## RHTO_01260 (Protein of UPF0121 family) in Rhodotorula toruloides

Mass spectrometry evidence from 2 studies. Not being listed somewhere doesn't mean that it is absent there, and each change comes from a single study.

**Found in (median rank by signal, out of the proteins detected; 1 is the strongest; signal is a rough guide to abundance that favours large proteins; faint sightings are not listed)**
cultured cells: no. 1400 of 2800 (1 study)

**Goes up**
Rhodotorula toruloides cells grown on xylose in batch bioreactors; 120 h stationary phase vs 48 h exponential phase: 1.6× (n=3)
Rhodotorula toruloides cells grown on xylose in batch bioreactors; 168 h late stationary phase vs 48 h exponential phase: 1.6× (n=3)